Title: MYO2 – Myosin 2, Candida albicans [Q5AKW2]

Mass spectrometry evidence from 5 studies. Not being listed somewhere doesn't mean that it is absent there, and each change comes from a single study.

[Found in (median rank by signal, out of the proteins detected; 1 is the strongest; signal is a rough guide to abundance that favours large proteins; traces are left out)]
  cultured cells  #510 of 3600 (3 studies, 500 to 590)
  bone marrow-derived macrophages (Mus musculus with Candida albicans)  #1400 of 9300 (1 study)

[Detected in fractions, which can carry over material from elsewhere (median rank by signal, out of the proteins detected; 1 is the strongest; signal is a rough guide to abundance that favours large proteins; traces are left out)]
  cultured cells, mitochondria  #470 of 2000 (1 study)